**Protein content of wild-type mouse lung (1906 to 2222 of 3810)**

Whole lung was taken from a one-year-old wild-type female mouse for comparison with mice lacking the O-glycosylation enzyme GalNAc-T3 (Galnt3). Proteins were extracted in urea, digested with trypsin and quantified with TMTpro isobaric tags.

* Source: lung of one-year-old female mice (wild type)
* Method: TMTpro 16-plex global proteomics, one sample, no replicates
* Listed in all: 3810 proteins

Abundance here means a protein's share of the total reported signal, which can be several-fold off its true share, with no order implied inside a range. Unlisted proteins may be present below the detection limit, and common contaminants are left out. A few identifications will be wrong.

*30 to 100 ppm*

| gene | protein id |
| --- | --- |
| Abcc3 | B2RX12 |
| Abr | Q5SSL4 |
| Acap2 | Q6ZQK5 |
| Acbd5 | Q5XG73 |
| Acsm3 | Q3UNX5 |
| Acss2 | Q9QXG4 |
| Adprh | P54923 |
| Adprs | Q8CG72 |
| Afg1l | Q3V384 |
| Agap1 | Q8BXK8 |
| Agk | Q9ESW4 |
| Akap13 | E9Q394 |
| Akr1b8 | P45377 |
| Aldh18a1 | Q9Z110 |
| Aldh3b1 | Q80VQ0 |
| Ampd3 | O08739 |
| Ano10 | Q8BH79 |
| Ano6 | Q6P9J9 |
| Apbb1ip | Q8R5A3 |
| App | P12023 |
| Aprt | P08030 |
| Arglu1 | Q3UL36 |
| Arhgap17 | Q3UIA2 |
| Arhgef6 | Q8K4I3 |
| Arl2 | Q9D0J4 |
| Arl8a | Q8VEH3 |
| Armc1 | Q9D7A8 |
| Asns | Q61024 |
| Atg3 | Q9CPX6 |
| Atg4b | Q8BGE6 |
| Atp11c | Q9QZW0 |
| Bag1 | Q60739 |
| Bag6 | Q9Z1R2 |
| Bclaf1 | Q8K019 |
| Bicd2 | Q921C5 |
| Brd4 | Q9ESU6 |
| Bsdc1 | Q80Y55 |
| Cad | B2RQC6 |
| Casp6 | O08738 |
| Casp8 | O89110 |
| Cbx5 | Q61686 |
| Cc2d1b | Q8BRN9 |
| Cd74 | P04441 |
| Cd82 | P40237 |
| Cep170 | Q6A065 |
| Cetn2 | Q9R1K9 |
| Cfp | P11680 |
| Chd4 | Q6PDQ2 |
| Chp1 | P61022 |
| Clint1 | Q99KN9 |
| Cnpy2 | Q9QXT0 |
| Cobll1 | Q3UMF0 |
| Col11a1 | Q61245 |
| Col15a1 | O35206 |
| Col2a1 | P28481 |
| Colgalt1 | Q8K297 |
| Copg2 | Q9QXK3 |
| Cops7a | Q9CZ04 |
| Coq6 | Q8R1S0 |
| Coq7 | P97478 |
| Coro2b | Q8BH44 |
| Cox7a2 | P48771 |
| Cpa3 | P15089 |
| Cpn1 | Q9JJN5 |
| Cpq | Q9WVJ3 |
| Cryzl1 | Q921W4 |
| Csnk1d | Q9DC28 |
| Cst3 | P21460 |
| Cutc | Q9D8X1 |
| Cyb5r1 | Q9DB73 |
| Cybb | Q61093 |
| Cyp51a1 | Q8K0C4 |
| Dapk2 | Q8VDF3 |
| Dazap1 | Q9JII5 |
| Dcakd | Q8BHC4 |
| Dcun1d1 | Q9QZ73 |
| Ddrgk1 | Q80WW9 |
| Ddx46 | Q569Z5 |
| Dhfr | P00375 |
| Dlgap4 | B1AZP2 |
| Dnajb1 | Q9QYJ3 |
| Dnajb11 | Q99KV1 |
| Dock10 | Q8BZN6 |
| Dock6 | Q8VDR9 |
| Dock7 | Q8R1A4 |
| Dpm1 | O70152 |
| Dpt | Q9QZZ6 |
| Edc4 | Q3UJB9 |
| Eefsec | Q9JHW4 |
| Efemp1 | Q8BPB5 |
| Eif5b | Q05D44 |
| Elmo1 | Q8BPU7 |
| Emc8 | O70378 |
| Emd | O08579 |
| Endod1 | Q8C522 |
| Enoph1 | Q8BGB7 |
| Enpp4 | Q8BTJ4 |
| Epdr1 | Q99M71 |
| Epn2 | Q8CHU3 |
| Erbin | Q80TH2 |
| Erc1 | Q99MI1 |
| Erh | P84089 |
| Erlin1 | Q91X78 |
| Exoc2 | Q9D4H1 |
| Faf1 | P54731 |
| Fam136a | Q9CR98 |
| Fam98b | Q80VD1 |
| Fau | P62862 |
| Fbl | P35550 |
| Fggy | A2AJL3 |
| Flad1 | Q8R123 |
| Fmnl1 | Q9JL26 |
| Fmnl2 | A2APV2 |
| Fnbp1 | Q80TY0 |
| Fto | Q8BGW1 |
| Fuom | Q8R2K1 |
| Fyco1 | Q8VDC1 |
| Gaa | P70699 |
| Galk2 | Q68FH4 |
| Gapvd1 | Q6PAR5 |
| Gdpd1 | Q9CRY7 |
| Gigyf2 | Q6Y7W8 |
| Gipc2 | Q9Z2H7 |
| Gmppa | Q922H4 |
| Gmppb | Q8BTZ7 |
| Gmpr | Q9DCZ1 |
| Gp1ba | O35930 |
| Gp1bb | P56400 |
| Gstm7 | Q80W21 |
| Gtf2f2 | Q8R0A0 |
| Hacd3 | Q8K2C9 |
| Hcfc1 | Q61191 |
| Hck | P08103 |
| Hectd1 | Q69ZR2 |
| Hectd3 | Q3U487 |
| Hexa | P29416 |
| Hint3 | Q9CPS6 |
| Hip1 | Q8VD75 |
| Hmox2 | O70252 |
| Hs1bp3 | Q3TC93 |
| Hsbp1 | Q9CQZ1 |
| Htt | P42859 |
| Ifi204 | P0DOV2 |
| Ifi30 | Q9ESY9 |
| Ik | Q9Z1M8 |
| Ipo4 | Q8VI75 |
| Ipo9 | Q91YE6 |
| Isyna1 | Q9JHU9 |
| Kank3 | Q9Z1P7 |
| Kbtbd11 | Q8BNW9 |
| Kif2a | P28740 |
| Kpna4 | O35343 |
| Lcn2 | P11672 |
| Ldlrap1 | Q8C142 |
| Lims2 | Q91XD2 |
| Lipe | P54310 |
| Lpl | P11152 |
| Lrrc47 | Q505F5 |
| Ltbp1 | Q8CG19 |
| Lypla1 | P97823 |
| Lypla2 | Q9WTL7 |
| Macrod1 | Q922B1 |
| Macroh2a2 | Q8CCK0 |
| Madd | Q80U28 |
| Maip1 | Q8BHE8 |
| Map2k6 | P70236 |
| Mapk14 | P47811 |
| Mark3 | Q03141 |
| Mboat7 | Q8CHK3 |
| Me2 | Q99KE1 |
| Memo1 | Q91VH6 |
| Mfn1 | Q811U4 |
| Mink1 | Q9JM52 |
| Mlst8 | Q9DCJ1 |
| Mpdu1 | Q9R0Q9 |
| Mpp2 | Q9WV34 |
| Mrc1 | Q61830 |
| Mthfs | Q9D110 |
| Mvd | Q99JF5 |
| Myzap | Q3UIJ9 |
| Naprt | Q8CC86 |
| Nasp | Q99MD9 |
| Ndrg3 | Q9QYF9 |
| Nes | Q6P5H2 |
| Ngef | Q8CHT1 |
| Nolc1 | E9Q5C9 |
| Npepl1 | Q6NSR8 |
| Nrp1 | P97333 |
| Nsdhl | Q9R1J0 |
| Nucks1 | Q80XU3 |
| Nudt16 | Q6P3D0 |
| Nudt3 | Q9JI46 |
| Nup133 | Q8R0G9 |
| Nup155 | Q99P88 |
| Nup214 | Q80U93 |
| Osbpl6 | Q8BXR9 |
| P01800 | P01800 |
| P01843 | P01843 |
| P4ha1 | Q60715 |
| Pabpn1 | Q8CCS6 |
| Paip1 | Q8VE62 |
| Pald1 | P70261 |
| Patj | Q63ZW7 |
| Pbxip1 | Q3TVI8 |
| Pdcd10 | Q8VE70 |
| Pdcd4 | Q61823 |
| Pdk3 | Q922H2 |
| Pdpr | Q7TSQ8 |
| Pds5a | Q6A026 |
| Pds5b | Q4VA53 |
| Pef1 | Q8BFY6 |
| Pex19 | Q8VCI5 |
| Pfdn2 | O70591 |
| Pfdn5 | Q9WU28 |
| Pgam5 | Q8BX10 |
| Phkb | Q7TSH2 |
| Pik3r4 | Q8VD65 |
| Pin1 | Q9QUR7 |
| Pip4k2c | Q91XU3 |
| Pkp4 | Q68FH0 |
| Poldip2 | Q91VA6 |
| Ppp1r9b | Q6R891 |
| Prdx4 | O08807 |
| Preb | Q9WUQ2 |
| Prkaa2 | Q8BRK8 |
| Prkab2 | Q6PAM0 |
| Prkca | P20444 |
| Psmb9 | P28076 |
| Ptcd3 | Q14C51 |
| Ptgs1 | P22437 |
| Pts | Q9R1Z7 |
| Q8C3W1 | Q8C3W1 |
| Q8VE95 | Q8VE95 |
| Rab32 | Q9CZE3 |
| Rab3ip | Q68EF0 |
| Rapgef2 | Q8CHG7 |
| Rasa3 | Q60790 |
| Rcc1 | Q8VE37 |
| Rcn1 | Q05186 |
| Rcn3 | Q8BH97 |
| Rdh14 | Q9ERI6 |
| Rhoc | Q62159 |
| Ric8a | Q3TIR3 |
| Rmdn2 | Q8BSE0 |
| Rnmt | Q9D0L8 |
| Rpa1 | Q8VEE4 |
| Rpe | Q8VEE0 |
| Rpl13 | P47963 |
| Rpl32 | P62911 |
| Rpl37 | Q9D823 |
| Rpl38 | Q9JJI8 |
| Rpl8 | P62918 |
| Rprd1b | Q9CSU0 |
| Rps14 | P62264 |
| Rps26 | P62855 |
| Rtn3 | Q9ES97 |
| Rufy1 | Q8BIJ7 |
| Sar1a | P36536 |
| Sbf1 | Q6ZPE2 |
| Scly | Q9JLI6 |
| Sec63 | Q8VHE0 |
| Serinc1 | Q9QZI8 |
| Sf3a2 | Q62203 |
| Sf3b6 | P59708 |
| Sh3bp1 | P55194 |
| Sh3glb2 | Q8R3V5 |
| Slc14a1 | Q8VHL0 |
| Slc25a15 | Q9WVD5 |
| Slc25a35 | Q5SWT3 |
| Slc9a1 | Q61165 |
| Sms | P97355 |
| Snap29 | Q9ERB0 |
| Snrpg | P62309 |
| Sntb1 | Q99L88 |
| Snu13 | Q9D0T1 |
| Snx18 | Q91ZR2 |
| Son | Q9QX47 |
| Stam | P70297 |
| Stim2 | P83093 |
| Stk39 | Q9Z1W9 |
| Stt3b | Q3TDQ1 |
| Stxbp2 | Q64324 |
| Sun2 | Q8BJS4 |
| Syap1 | Q9D5V6 |
| Syk | P48025 |
| Synj2bp | Q9D6K5 |
| Tbc1d15 | Q9CXF4 |
| Tbc1d17 | Q8BYH7 |
| Tcap | O70548 |
| Th | P24529 |
| Timm13 | P62075 |
| Timm8a1 | Q9WVA2 |
| Tmed4 | Q8R1V4 |
| Tmem65 | Q4VAE3 |
| Tmx1 | Q8VBT0 |
| Tmx3 | Q8BXZ1 |
| Trappc3 | O55013 |
| Trir | Q9D735 |
| Txnrd2 | Q9JLT4 |
| Uaca | Q8CGB3 |
| Ube2d3 | P61079 |
| Ublcp1 | Q8BGR9 |
| Ubxn1 | Q922Y1 |
| Ufc1 | Q9CR09 |
| Ufd1 | P70362 |
| Ugt1a6 | Q64435 |
| Umps | P13439 |
| Uqcr10 | Q8R1I1 |
| Usp19 | Q3UJD6 |
| Vps26b | Q8C0E2 |
| Vps36 | Q91XD6 |
| Vps4b | P46467 |
| Wdfy4 | E9Q2M9 |
| Wdr5 | P61965 |
| Xpo7 | Q9EPK7 |
| Xrn2 | Q9DBR1 |
| Ykt6 | Q9CQW1 |